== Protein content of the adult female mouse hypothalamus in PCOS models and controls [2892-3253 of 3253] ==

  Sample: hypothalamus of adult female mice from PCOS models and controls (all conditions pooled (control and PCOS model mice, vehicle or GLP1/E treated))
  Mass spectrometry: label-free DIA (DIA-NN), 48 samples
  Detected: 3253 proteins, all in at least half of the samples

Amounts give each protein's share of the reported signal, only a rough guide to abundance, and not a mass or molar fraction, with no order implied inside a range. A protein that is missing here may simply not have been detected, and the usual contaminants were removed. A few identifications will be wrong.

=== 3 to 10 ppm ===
gene name,protein
Abcf3,ATP-binding cassette sub-family F member 3
Ablim1,Actin-binding LIM protein 1
Acin1,Apoptotic chromatin condensation inducer in the nucleus
Acot2,"Acyl-coenzyme A thioesterase 2, mitochondrial"
Acp2,Lysosomal acid phosphatase
Adam22,Disintegrin and metalloproteinase domain-containing protein 22
Adam23,Disintegrin and metalloproteinase domain-containing protein 23
Afg1l,AFG1-like ATPase
Aktip,AKT-interacting protein
Alg2,"Alpha-1,3/1,6-mannosyltransferase ALG2"
Arhgef1,Rho guanine nucleotide exchange factor 1
Arhgef10,Rho guanine nucleotide exchange factor 10
Arhgef2,Rho guanine nucleotide exchange factor 2
Arid1a,AT-rich interactive domain-containing protein 1A
Armcx2,Armadillo repeat-containing X-linked protein 2
Armcx3,Armadillo repeat-containing X-linked protein 3
Atg12,Ubiquitin-like protein ATG12
Aven,Cell death regulator Aven
Bcam,Basal cell adhesion molecule
Bcat2,"Branched-chain-amino-acid aminotransferase, mitochondrial"
Bckdk,Branched-chain alpha-ketoacid dehydrogenase kinase
Bclaf1,Bcl-2-associated transcription factor 1
Becn1,Beclin-1
Bex2,Protein BEX2
Birc6,Dual E2 ubiquitin-conjugating enzyme/E3 ubiquitin-protein ligase BIRC6
Bsdc1,BSD domain-containing protein 1
Cacnb4,Voltage-dependent L-type calcium channel subunit beta-4
Cavin2,Caveolae-associated protein 2
Cbx1,Chromobox protein homolog 1
Ccdc124,Coiled-coil domain-containing protein 124
Cfb,Complement factor B
Chid1,Chitinase domain-containing protein 1
Clmn,Calmin
Cnksr2,Connector enhancer of kinase suppressor of ras 2
Coa7,Cytochrome c oxidase assembly factor 7
Cobll1,Cordon-bleu protein-like 1
Commd1,COMM domain-containing protein 1
Commd8,COMM domain-containing protein 8
Coq3,"Ubiquinone biosynthesis O-methyltransferase, mitochondrial"
Cox6b1,Cytochrome c oxidase subunit 6B1
Cp,Ceruloplasmin
Cpeb2,Cytoplasmic polyadenylation element-binding protein 2
Cplx2,Complexin-2
Cpne2,Copine-2
Cpne9,Copine-9
Crlf3,Cytokine receptor-like factor 3
Cryzl2,Quinone oxidoreductase-like protein 2
Ctdp1,RNA polymerase II subunit A C-terminal domain phosphatase
Cth,Cystathionine gamma-lyase
Ctif,CBP80/20-dependent translation initiation factor
Cyth1,Cytohesin-1
Cyth2,Cytohesin-2
Dcun1d2,DCN1-like protein 2
Ddhd1,Phospholipase DDHD1
Dek,Protein DEK
Diaph2,Protein diaphanous homolog 2
Dmxl1,DmX-like protein 1
Dnajb11,DnaJ homolog subfamily B member 11
Dpp9,Dipeptidyl peptidase 9
Dtd2,D-aminoacyl-tRNA deacylase 2
Edf1,Endothelial differentiation-related factor 1
Eefsec,Selenocysteine-specific elongation factor
Eif3m,Eukaryotic translation initiation factor 3 subunit M
Eif5b,Eukaryotic translation initiation factor 5B
Enpp4,Bis(5'-adenosyl)-triphosphatase enpp4
Enpp5,Ectonucleotide pyrophosphatase/phosphodiesterase family member 5
Exosc4,Exosome complex component RRP41
Fam120c,Constitutive coactivator of PPAR-gamma-like protein 2
Fam185a,Protein FAM185A
Fam219a,Protein FAM219A
Fbxo42,F-box only protein 42
Fcsk,L-fucose kinase
Fxr2,RNA-binding protein FXR2
Gatm,"Glycine amidinotransferase, mitochondrial"
Gc,Vitamin D-binding protein
Gne,Bifunctional UDP-N-acetylglucosamine 2-epimerase/N-acetylmannosamine kinase
Golga4,Golgin subfamily A member 4
Gprasp1,G-protein coupled receptor-associated sorting protein 1
Gprasp2,G-protein coupled receptor-associated sorting protein 2
Gprin3,G protein-regulated inducer of neurite outgrowth 3
Grk6,G protein-coupled receptor kinase 6
Gtpbp1,GTP-binding protein 1
Hace1,E3 ubiquitin-protein ligase HACE1
Hapln4,Hyaluronan and proteoglycan link protein 4
Hdac4,Histone deacetylase 4
Hebp2,Heme-binding protein 2
Hexim1,Protein HEXIM1
Hypk,Huntingtin-interacting protein K
Iba57,"Iron-sulfur cluster assembly factor IBA57, mitochondrial"
Ift25,Intraflagellar transport protein 25 homolog
Ift27,Intraflagellar transport protein 27 homolog
Impdh1,Inosine-5'-monophosphate dehydrogenase 1
Itfg1,T-cell immunomodulatory protein
Itfg2,KICSTOR complex protein ITFG2
Kif1b,Kinesin-like protein KIF1B
Kifbp,KIF-binding protein
Kpna4,Importin subunit alpha-3
Lhpp,Phospholysine phosphohistidine inorganic pyrophosphate phosphatase
Limch1,LIM and calponin homology domains-containing protein 1
Lmcd1,LIM and cysteine-rich domains protein 1
Lmnb1,Lamin-B1
Lpgat1,Acyl-CoA:lysophosphatidylglycerol acyltransferase 1
Lyrm7,Complex III assembly factor LYRM7
Magee1,Melanoma-associated antigen E1
Magi2,"Membrane-associated guanylate kinase, WW and PDZ domain-containing protein 2"
Man2b1,Lysosomal alpha-mannosidase
Map4k3,Mitogen-activated protein kinase kinase kinase kinase 3
Map7,Ensconsin
Mapda,N6-Methyl-AMP deaminase
Mapk14,Mitogen-activated protein kinase 14
Mapk4,Mitogen-activated protein kinase 4
Mars2,"Methionine--tRNA ligase, mitochondrial"
Mblac2,Acyl-coenzyme A thioesterase MBLAC2
Mcat,"Malonyl-CoA-acyl carrier protein transacylase, mitochondrial"
Micall1,MICAL-like protein 1
Mindy2,Ubiquitin carboxyl-terminal hydrolase MINDY-2
Mlst8,Target of rapamycin complex subunit LST8
Mocs3,Adenylyltransferase and sulfurtransferase MOCS3
Mpp3,MAGUK p55 subfamily member 3
Mre11,Double-strand break repair protein MRE11
Mrpl37,Large ribosomal subunit protein mL37
Mrps23,Small ribosomal subunit protein mS23
Mtif2,"Translation initiation factor IF-2, mitochondrial"
Myh11,Myosin-11
Nacad,NAC-alpha domain-containing protein 1
Ncam2,Neural cell adhesion molecule 2
Ncor2,Nuclear receptor corepressor 2
Ncs1,Neuronal calcium sensor 1
Ndufa8,NADH dehydrogenase [ubiquinone] 1 alpha subcomplex subunit 8
Ndufab1,"Acyl carrier protein, mitochondrial"
Ndufs2,"NADH dehydrogenase [ubiquinone] iron-sulfur protein 2, mitochondrial"
Nelfb,Negative elongation factor B
Ngly1,Peptide-N(4)-(N-acetyl-beta-glucosaminyl)asparagine amidase
Nrxn1,Neurexin-1
Nrxn3,Neurexin-3
Ntmt1,N-terminal Xaa-Pro-Lys N-methyltransferase 1
Nub1,NEDD8 ultimate buster 1
Nubpl,Iron-sulfur cluster transfer protein NUBPL
Nup43,Nucleoporin Nup43
Ogfrl1,Opioid growth factor receptor-like protein 1
Osbpl8,Oxysterol-binding protein-related protein 8
Palld,Palladin
Parvb,Beta-parvin
Patj,InaD-like protein
Pcmtd1,Protein-L-isoaspartate O-methyltransferase domain-containing protein 1
Pde4dip,Myomegalin
Pelo,Protein pelota homolog
Pex5,Peroxisomal targeting signal 1 receptor
Phospho1,Phosphoethanolamine/phosphocholine phosphatase
Pik3c3,Phosphatidylinositol 3-kinase catalytic subunit type 3
Pik3cb,"Phosphatidylinositol 4,5-bisphosphate 3-kinase catalytic subunit beta isoform"
Pja2,E3 ubiquitin-protein ligase Praja-2
Plbd2,Putative phospholipase B-like 2
Plekho2,Pleckstrin homology domain-containing family O member 2
Plppr3,Phospholipid phosphatase-related protein type 3
Plxna1,Plexin-A1
Polr2c,DNA-directed RNA polymerase II subunit RPB3
Ppcdc,Phosphopantothenoylcysteine decarboxylase
Ppp1r12b,Protein phosphatase 1 regulatory subunit 12B
Ppp1r3f,Protein phosphatase 1 regulatory subunit 3F
Ppp1r8,Nuclear inhibitor of protein phosphatase 1
Ppp4r2,Serine/threonine-protein phosphatase 4 regulatory subunit 2
Pptc7,Protein phosphatase PTC7 homolog
Prkca,Protein kinase C alpha type
Prkci,Protein kinase C iota type
Prrc2b,Protein PRRC2B
Ptgr3,Prostaglandin reductase-3
Q3TQI7,Splicing factor C9orf78 homolog
Q922M7,Ashwin
Qrsl1,"Glutamyl-tRNA(Gln) amidotransferase subunit A, mitochondrial"
Rabep2,Rab GTPase-binding effector protein 2
Rabepk,Rab9 effector protein with kelch motifs
Rap2b,Ras-related protein Rap-2b
Rbm26,RNA-binding protein 26
Rbm3,RNA-binding protein 3
Rbm39,RNA-binding protein 39
Retreg2,Reticulophagy regulator 2
Rfesd,Rieske domain-containing protein
Rnf20,E3 ubiquitin-protein ligase BRE1A
Rnf31,E3 ubiquitin-protein ligase RNF31
Rnps1,RNA-binding protein with serine-rich domain 1
Rundc3a,RUN domain-containing protein 3A
Sacs,Sacsin
Scai,Protein SCAI
Scg5,Neuroendocrine protein 7B2
Scpep1,Retinoid-inducible serine carboxypeptidase
Sdsl,Serine dehydratase-like
Sec23b,Protein transport protein Sec23B
Serpinh1,Serpin H1
Sf3b1,Splicing factor 3B subunit 1
Skt,Sickle tail protein
Slc27a4,Long-chain fatty acid transport protein 4
Slc39a10,Zinc transporter ZIP10
Slc4a4,Electrogenic sodium bicarbonate cotransporter 1
Smyd3,Histone-lysine N-methyltransferase SMYD3
Snrpd1,Small nuclear ribonucleoprotein Sm D1
Snrpf,Small nuclear ribonucleoprotein F
Sptb,"Spectrin beta chain, erythrocytic"
Srp9,Signal recognition particle 9 kDa protein
Srsf4,Serine/arginine-rich splicing factor 4
Stambp,STAM-binding protein
Stk4,Serine/threonine-protein kinase 4
Stn1,CST complex subunit STN1
Szrd1,SUZ RNA-binding domain-containing
Tacc1,Transforming acidic coiled-coil-containing protein 1
Tax1bp1,Tax1-binding protein 1 homolog
Tbc1d22a,TBC1 domain family member 22A
Tbc1d5,TBC1 domain family member 5
Tbck,TBC domain-containing protein kinase-like protein
Tcf25,Ribosome quality control complex subunit TCF25
Tcof1,Treacle protein
Thrap3,Thyroid hormone receptor-associated protein 3
Tjp2,Tight junction protein 2
Tle3,Transducin-like enhancer protein 3
Trappc10,Trafficking protein particle complex subunit 10
Ttc3,E3 ubiquitin-protein ligase TTC3
Ttc33,Tetratricopeptide repeat protein 33
Ttl,Tubulin--tyrosine ligase
Txnl4a,Thioredoxin-like protein 4A
Ube4a,Ubiquitin conjugation factor E4 A
Unk,RING finger protein unkempt homolog
Vps37a,Vacuolar protein sorting-associated protein 37A
Washc5,WASH complex subunit 5
Wbp11,WW domain-binding protein 11
Wdr12,Ribosome biogenesis protein WDR12
Wdr41,WD repeat-containing protein 41
Wdr82,WD repeat-containing protein 82
Wdr91,WD repeat-containing protein 91
Wfs1,Wolframin
Xrn2,5'-3' exoribonuclease 2
Zfand1,AN1-type zinc finger protein 1
Zfr,Zinc finger RNA-binding protein
Zranb2,Zinc finger Ran-binding domain-containing protein 2
Zyg11b,Protein zyg-11 homolog B

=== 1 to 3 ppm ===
gene name,protein name
Aatk,Serine/threonine-protein kinase LMTK1
Actl6b,Actin-like protein 6B
Agrn,Agrin
Anapc1,Anaphase-promoting complex subunit 1
Angel2,Protein angel homolog 2
Anxa4,Annexin A4
Arhgap12,Rho GTPase-activating protein 12
Arhgap23,Rho GTPase-activating protein 23
Ark2n,Protein ARK2N
Bag1,BAG family molecular chaperone regulator 1
Bcl2l13,Bcl-2-like protein 13
Bod1l,Biorientation of chromosomes in cell division protein 1-like 1
C1qb,Complement C1q subcomponent subunit B
Ca3,Carbonic anhydrase 3
Cacnb3,Voltage-dependent L-type calcium channel subunit beta-3
Cdkl5,Cyclin-dependent kinase-like 5
Chchd3,MICOS complex subunit Mic19
Cog2,Conserved oligomeric Golgi complex subunit 2
Cpox,"Oxygen-dependent coproporphyrinogen-III oxidase, mitochondrial"
Csnk1a1,Casein kinase I isoform alpha
Custos,Protein CUSTOS
Dab2,Disabled homolog 2
Dnph1,5-hydroxymethyl-dUMP N-hydrolase
Dock1,Dedicator of cytokinesis protein 1
Elfn2,Protein phosphatase 1 regulatory subunit 29
Fam114a1,Protein Noxp20
FAM120A,Constitutive coactivator of PPAR-gamma-like protein 1
Fam91a1,Protein FAM91A1
Frmd4a,FERM domain-containing protein 4A
Frrs1l,DOMON domain-containing protein FRRS1L
Gatb,"Glutamyl-tRNA(Gln) amidotransferase subunit B, mitochondrial"
Gba2,Non-lysosomal glucosylceramidase
Glg1,Golgi apparatus protein 1
Golga2,Golgin subfamily A member 2
Gtf2b,Transcription initiation factor IIB
H2ac4/H2ac6/H2ac7/…,Histone H2A type 1-B
Hbs1l,HBS1-like protein
Hpca,Neuron-specific calcium-binding protein hippocalcin
Ift74,Intraflagellar transport protein 74 homolog
Kifap3,Kinesin-associated protein 3
Ktn1,Kinectin
Map4k2,Mitogen-activated protein kinase kinase kinase kinase 2
Mvp,Major vault protein
N4bp1,NEDD4-binding protein 1
Nav1,Neuron navigator 1
Ncoa1,Nuclear receptor coactivator 1
Ndufa9,"NADH dehydrogenase [ubiquinone] 1 alpha subcomplex subunit 9, mitochondrial"
Nucb2,Nucleobindin-2
Opalin,Opalin
P01878,Ig alpha chain C region
P06330,Ig heavy chain V region AC38 205.12
Pacsin3,Protein kinase C and casein kinase II substrate protein 3
Peg3,Paternally-expressed gene 3 protein
Phactr3,Phosphatase and actin regulator 3
Phb2,Prohibitin-2
Pi4k2a,Phosphatidylinositol 4-kinase type 2-alpha
Pir,Pirin
Pitpnm3,Membrane-associated phosphatidylinositol transfer protein 3
Pja1,E3 ubiquitin-protein ligase Praja-1
Ppp1r11,E3 ubiquitin-protein ligase PPP1R11
Ppp4r4,Serine/threonine-protein phosphatase 4 regulatory subunit 4
Psmd10,26S proteasome non-ATPase regulatory subunit 10
Pycard,Apoptosis-associated speck-like protein containing a CARD
Rab11fip2,Rab11 family-interacting protein 2
Rassf2,Ras association domain-containing protein 2
Rbfox3,RNA binding protein fox-1 homolog 3
Rcc1,Regulator of chromosome condensation
Rgs14,Regulator of G-protein signaling 14
Rpl10,Large ribosomal subunit protein uL16
Rpl30,Large ribosomal subunit protein eL30
Sars2,"Serine--tRNA ligase, mitochondrial"
Scrn2,Secernin-2
Sdf4,45 kDa calcium-binding protein
Sfxn5,Sideroflexin-5
Sh2b1,SH2B adapter protein 1
Shd,SH2 domain-containing adapter protein D
Shpk,Sedoheptulokinase
Slc25a11,Mitochondrial 2-oxoglutarate/malate carrier protein
Slirp,"SRA stem-loop-interacting RNA-binding protein, mitochondrial"
Slmap,Sarcolemmal membrane-associated protein
Smarcal1,SWI/SNF-related matrix-associated actin-dependent regulator of chromatin subfamily A-like protein 1
Smarcd1,SWI/SNF-related matrix-associated actin-dependent regulator of chromatin subfamily D member 1
Spire1,Protein spire homolog 1
Sra1,Steroid receptor RNA activator 1
Stk3,Serine/threonine-protein kinase 3
Stx8,Syntaxin-8
Sub1,Activated RNA polymerase II transcriptional coactivator p15
Supt5h,Transcription elongation factor SPT5
Syt6,Synaptotagmin-6
Tab3,TGF-beta-activated kinase 1 and MAP3K7-binding protein 3
Taok1,Serine/threonine-protein kinase TAO1
Tjp1,Tight junction protein 1
Tnrc6b,Trinucleotide repeat-containing gene 6B protein
Tox3/Tox4,TOX high mobility group box family member 3
Traf3,TNF receptor-associated factor 3
Trip12,E3 ubiquitin-protein ligase TRIP12
Ube2f,NEDD8-conjugating enzyme UBE2F
Uqcc1,Ubiquinol-cytochrome c reductase complex assembly factor 1
Usp19,Ubiquitin carboxyl-terminal hydrolase 19
Wbp4,WW domain-binding protein 4
Ybx3,Y-box-binding protein 3
Zc3h4,Zinc finger CCCH domain-containing protein 4
Zc3hc1,Zinc finger C3HC-type protein 1
Zfyve19,Abscission/NoCut checkpoint regulator

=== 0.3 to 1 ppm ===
symbol,protein
Ankle2,Ankyrin repeat and LEM domain-containing protein 2
Atl2,Atlastin-2
C2cd2l,Phospholipid transfer protein C2CD2L
Camk2n2,Calcium/calmodulin-dependent protein kinase II inhibitor 2
Cfh,Complement factor H
Cnbp,CCHC-type zinc finger nucleic acid binding protein
Cwc15,Spliceosome-associated protein CWC15 homolog
Dcp1a,mRNA-decapping enzyme 1A
Dgkh,Diacylglycerol kinase eta
Dguok,"Deoxyguanosine kinase, mitochondrial"
Fbxo44,F-box only protein 44
Fhip1b,FHF complex subunit HOOK-interacting protein 1B
Fhit,Bis(5'-adenosyl)-triphosphatase
Fkbp15,FK506-binding protein 15
Fmn2,Formin-2
Lrba,Lipopolysaccharide-responsive and beige-like anchor protein
Pex19,Peroxisomal biogenesis factor 19
Polr2m,DNA-directed RNA polymerase II subunit GRINL1A
Sart1,U4/U6.U5 tri-snRNP-associated protein 1
Sowahc,Ankyrin repeat domain-containing protein SOWAHC
Tgfbrap1,Transforming growth factor-beta receptor-associated protein 1
Tiam2,Rho guanine nucleotide exchange factor TIAM2
Trim46,Tripartite motif-containing protein 46
Ypel5,Protein yippee-like 5